## LOC_Os03g56300, NADH-ubiquinone oxidoreductase 23 kDa subunit, mitochondrial, putative, expressed in Oryza sativa

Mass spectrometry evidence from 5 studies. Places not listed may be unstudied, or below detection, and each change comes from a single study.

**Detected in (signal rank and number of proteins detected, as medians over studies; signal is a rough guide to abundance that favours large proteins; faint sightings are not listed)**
shoot (Oryza sativa with Rhizoctonia solani) [no. 1200 of 4300 (1 study)]
shoot [no. 1200 of 4300 (1 study)]
leaf [no. 1400 of 3800 (2 studies, 420 to 2500)]
anther [no. 1000 of 1700 (1 study)]
seedling [no. 1700 of 4200 (1 study)]

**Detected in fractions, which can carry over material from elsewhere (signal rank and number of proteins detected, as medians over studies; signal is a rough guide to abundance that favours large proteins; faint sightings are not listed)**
shoot, extracellular vesicles (Oryza sativa with Rhizoctonia solani) [no. 440 of 3300 (1 study)]
shoot, extracellular vesicles [no. 760 of 3900 (1 study)]